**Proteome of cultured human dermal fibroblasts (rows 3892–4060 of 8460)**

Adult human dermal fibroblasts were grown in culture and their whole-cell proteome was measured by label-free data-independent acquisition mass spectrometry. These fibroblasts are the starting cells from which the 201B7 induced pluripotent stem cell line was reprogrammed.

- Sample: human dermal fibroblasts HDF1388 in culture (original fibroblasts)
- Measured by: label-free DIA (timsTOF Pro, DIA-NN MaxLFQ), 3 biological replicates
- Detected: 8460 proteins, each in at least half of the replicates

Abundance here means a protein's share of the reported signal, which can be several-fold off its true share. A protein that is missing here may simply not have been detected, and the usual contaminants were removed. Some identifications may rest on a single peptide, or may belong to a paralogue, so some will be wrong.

Symbol	Name	Share (ppm)	Seen in
MYO18B	Unconventional myosin-XVIIIb	36	2/3
FUT8	Alpha-(1,6)-fucosyltransferase	36	3/3
PDS5A	Sister chromatid cohesion protein PDS5 homolog A	36	3/3
NUDT19	Acyl-coenzyme A diphosphatase NUDT19	36	3/3
FMNL3	Formin-like protein 3	36	3/3
NT5DC1	5'-nucleotidase domain-containing protein 1	36	3/3
ZFP36L2	mRNA decay activator protein ZFP36L2	36	3/3
RLIG1	RNA ligase 1	36	3/3
TRAM2	Translocating chain-associated membrane protein 2	36	3/3
PDS5B	Sister chromatid cohesion protein PDS5 homolog B	36	3/3
CRLF3	Cytokine receptor-like factor 3	36	3/3
FPGT	Fucose-1-phosphate guanylyltransferase	36	3/3
CROCC	Rootletin	36	3/3
TELO2	Telomere length regulation protein TEL2 homolog	36	3/3
TRNT1	CCA tRNA nucleotidyltransferase 1, mitochondrial	36	3/3
PSG5	Pregnancy-specific beta-1-glycoprotein 5	36	3/3
DNMT1	DNA (cytosine-5)-methyltransferase 1	36	3/3
RHOT1	Mitochondrial Rho GTPase 1	36	3/3
UTP18	U3 small nucleolar RNA-associated protein 18 homolog	36	3/3
OXR1	Oxidation resistance protein 1	36	3/3
DUSP23	Dual specificity protein phosphatase 23	36	3/3
GCKR	Glucokinase regulatory protein	36	3/3
OPTC	Opticin	36	3/3
NOC2L	Nucleolar complex protein 2 homolog	36	3/3
ATP7A	Copper-transporting ATPase 1	36	3/3
SLC2A6	Solute carrier family 2, facilitated glucose transporter member 6	36	3/3
PRKAB2	5'-AMP-activated protein kinase subunit beta-2	36	3/3
IL17B	Interleukin-17B	36	3/3
HFE	Hereditary hemochromatosis protein	36	3/3
NOC3L	Nucleolar complex protein 3 homolog	36	3/3
PYROXD2	Pyridine nucleotide-disulfide oxidoreductase domain-containing protein 2	36	3/3
PIK3R1	Phosphatidylinositol 3-kinase regulatory subunit alpha	36	3/3
FAM20B	Glycosaminoglycan xylosylkinase	36	3/3
VPS8	Vacuolar protein sorting-associated protein 8 homolog	36	3/3
LSM14B	Protein LSM14 homolog B	36	3/3
PPCDC	Phosphopantothenoylcysteine decarboxylase	36	3/3
BMS1	Ribosome biogenesis protein BMS1 homolog	36	3/3
BCL2L1	Bcl-2-like protein 1	36	3/3
KIF13A	Kinesin-like protein KIF13A	36	3/3
PGPEP1	Pyroglutamyl-peptidase 1	36	3/3
THOC3	THO complex subunit 3	36	3/3
CNOT4	CCR4-NOT transcription complex subunit 4	36	3/3
DDX28	Probable ATP-dependent RNA helicase DDX28	36	3/3
BPHL	Serine hydrolase BPHL	36	3/3
PHC2	Polyhomeotic-like protein 2	36	3/3
KDM5C	Lysine-specific demethylase 5C	36	3/3
C8orf33	UPF0488 protein C8orf33	35	3/3
MFSD1	Lysosomal dipeptide transporter MFSD1	35	3/3
TMEM104	Transmembrane protein 104	35	3/3
NT5DC3	5'-nucleotidase domain-containing protein 3	35	3/3
MACF1	Microtubule-actin cross-linking factor 1, isoforms 1/2/3/4/5	35	3/3
RFC3	Replication factor C subunit 3	35	3/3
FUNDC2	FUN14 domain-containing protein 2	35	3/3
ATXN7L1	Ataxin-7-like protein 1	35	3/3
LRIG1	Leucine-rich repeats and immunoglobulin-like domains protein 1	35	3/3
RBMXL1	RNA binding motif protein, X-linked-like-1	35	3/3
MAP7D1	MAP7 domain-containing protein 1	35	3/3
COL5A1	Collagen alpha-1(V) chain	35	3/3
EVA1B	Protein eva-1 homolog B	35	3/3
CDC37L1	Hsp90 co-chaperone Cdc37-like 1	35	3/3
DPY19L3	Protein C-mannosyl-transferase DPY19L3	35	3/3
LMF1	Lipase maturation factor 1	35	3/3
ZNF638	Zinc finger protein 638	35	3/3
RPTOR	Regulatory-associated protein of mTOR	35	3/3
PSPH	Phosphoserine phosphatase	35	3/3
MRPS17	Small ribosomal subunit protein uS17m	35	3/3
KTI12	Protein KTI12 homolog	35	3/3
ACE	Angiotensin-converting enzyme	35	3/3
ZNF326	DBIRD complex subunit ZNF326	35	3/3
GRB10	Growth factor receptor-bound protein 10	35	3/3
NDUFAF3	NADH dehydrogenase [ubiquinone] 1 alpha subcomplex assembly factor 3	35	3/3
ITPRIPL2	Inositol 1,4,5-trisphosphate receptor-interacting protein-like 2	35	3/3
LSAMP	Limbic system-associated membrane protein	35	3/3
PTPRK	Receptor-type tyrosine-protein phosphatase kappa	35	3/3
RAB43	Ras-related protein Rab-43	35	3/3
NR2C2AP	Nuclear receptor 2C2-associated protein	35	3/3
MRPL48	Large ribosomal subunit protein mL48	35	3/3
RAPGEF2	Rap guanine nucleotide exchange factor 2	35	3/3
MROH1	Maestro heat-like repeat-containing protein family member 1	35	3/3
EXOSC8	Exosome complex component RRP43	35	3/3
PCCA	Propionyl-CoA carboxylase alpha chain, mitochondrial	35	3/3
DPAGT1	UDP-N-acetylglucosamine--dolichyl-phosphate N-acetylglucosaminephosphotransferase	35	3/3
NUFIP2	FMR1-interacting protein NUFIP2	35	3/3
PCID2	PCI domain-containing protein 2	35	3/3
SCD	Stearoyl-CoA desaturase	35	3/3
EGLN1	Egl nine homolog 1	35	3/3
LGALS3BP	Galectin-3-binding protein	35	3/3
SERTAD2	SERTA domain-containing protein 2	35	3/3
CPSF3	Cleavage and polyadenylation specificity factor subunit 3	35	3/3
BRAT1	Integrator complex assembly factor BRAT1	35	3/3
TMEM179B	Transmembrane protein 179B	35	3/3
WIPI2	WD repeat domain phosphoinositide-interacting protein 2	35	3/3
MMAB	Corrinoid adenosyltransferase MMAB	35	3/3
GLYR1	Cytokine-like nuclear factor N-PAC	35	3/3
SPAG7	Sperm-associated antigen 7	35	3/3
PCF11	Pre-mRNA cleavage complex 2 protein Pcf11	35	3/3
AXL	Tyrosine-protein kinase receptor UFO	35	3/3
UNC119B	Protein unc-119 homolog B	35	3/3
VTI1A	Vesicle transport through interaction with t-SNAREs homolog 1A	35	3/3
FBXO30	F-box only protein 30	35	3/3
DLC1	Rho GTPase-activating protein 7	35	3/3
RBM28	RNA-binding protein 28	35	3/3
NBN	Nibrin	35	3/3
OGFOD3	2-oxoglutarate and iron-dependent oxygenase domain-containing protein 3	35	3/3
FAM8A1	Protein FAM8A1	35	3/3
CLPB	Mitochondrial disaggregase	34	3/3
TMEM65	Transmembrane protein 65	34	3/3
SAMD9	Sterile alpha motif domain-containing protein 9	34	3/3
HSPB2	Heat shock protein beta-2	34	3/3
NELFA	Negative elongation factor A	34	3/3
FAM120B	Constitutive coactivator of peroxisome proliferator-activated receptor gamma	34	3/3
NF1	Neurofibromin	34	3/3
WDR59	GATOR2 complex protein WDR59	34	3/3
USE1	Vesicle transport protein USE1	34	3/3
AIFM2	Ferroptosis suppressor protein 1	34	3/3
TMEM35A	Novel acetylcholine receptor chaperone	34	3/3
IMMT	MICOS complex subunit MIC60	34	3/3
NDUFB6	NADH dehydrogenase [ubiquinone] 1 beta subcomplex subunit 6	34	3/3
ALG8	Dolichyl pyrophosphate Glc1Man9GlcNAc2 alpha-1,3-glucosyltransferase	34	3/3
WDR12	Ribosome biogenesis protein WDR12	34	3/3
TWSG1	Twisted gastrulation protein homolog 1	34	3/3
TOMM22	Mitochondrial import receptor subunit TOM22 homolog	34	3/3
PTP4A2	Protein tyrosine phosphatase type IVA 2	34	3/3
ARFGEF1	Brefeldin A-inhibited guanine nucleotide-exchange protein 1	34	3/3
TRAPPC2L	Trafficking protein particle complex subunit 2-like protein	34	3/3
CCDC91	Coiled-coil domain-containing protein 91	34	3/3
CHM	Rab proteins geranylgeranyltransferase component A 1	34	3/3
ZFAND1	AN1-type zinc finger protein 1	34	3/3
ALKBH5	RNA demethylase ALKBH5	34	3/3
MRPS11	Small ribosomal subunit protein uS11m	34	3/3
GPHN	Gephyrin	34	3/3
PLSCR4	Phospholipid scramblase 4	34	3/3
XXYLT1	Xyloside xylosyltransferase 1	34	3/3
ASDURF	ASNSD1 upstream open reading frame protein	34	3/3
PANK4	4'-phosphopantetheine phosphatase	34	3/3
GOLM1	Golgi membrane protein 1	34	3/3
PHKG2	Phosphorylase b kinase gamma catalytic chain, liver/testis isoform	34	3/3
MRPL1	Large ribosomal subunit protein uL1m	34	3/3
SYNM	Synemin	34	3/3
PTER	N-acetyltaurine hydrolase	34	3/3
NTN1	Netrin-1	34	3/3
PIK3CB	Phosphatidylinositol 4,5-bisphosphate 3-kinase catalytic subunit beta isoform	34	3/3
FOXJ2	Forkhead box protein J2	34	3/3
IQSEC1	IQ motif and SEC7 domain-containing protein 1	34	3/3
TRMT1	tRNA (guanine(26)-N(2))-dimethyltransferase	34	3/3
SLC35A4	SLC35A4 upstream open reading frame protein	34	3/3
MGRN1	E3 ubiquitin-protein ligase MGRN1	34	3/3
ATG12	Ubiquitin-like protein ATG12	34	3/3
S1PR2	Sphingosine 1-phosphate receptor 2	34	3/3
CXorf38	Uncharacterized protein CXorf38	34	3/3
VIPAS39	Spermatogenesis-defective protein 39 homolog	34	3/3
CNRIP1	CB1 cannabinoid receptor-interacting protein 1	34	3/3
TPCN1	Two pore channel protein 1	34	3/3
RFC5	Replication factor C subunit 5	34	3/3
SCRN2	Secernin-2	34	3/3
ADAM7	Disintegrin and metalloproteinase domain-containing protein 7	34	3/3
WDR47	WD repeat-containing protein 47	34	3/3
CISD1	CDGSH iron-sulfur domain-containing protein 1	34	3/3
TGFBRAP1	Transforming growth factor-beta receptor-associated protein 1	34	3/3
LDAF1	Lipid droplet assembly factor 1	34	3/3
SMARCA1	SWI/SNF-related matrix-associated actin-dependent regulator of chromatin subfamily A member 1	34	3/3
RABEP1	Rab GTPase-binding effector protein 1	34	3/3
SLC67A1	Solute carrier family 67 member A1	34	3/3
ATG9A	Autophagy-related protein 9A	34	3/3
CES2	Cocaine esterase	34	3/3
ATP11C	Phospholipid-transporting ATPase IG	34	3/3
RFC2	Replication factor C subunit 2	34	3/3
RALGPS2	Ras-specific guanine nucleotide-releasing factor RalGPS2	34	3/3
RPF2	Ribosome production factor 2 homolog	34	3/3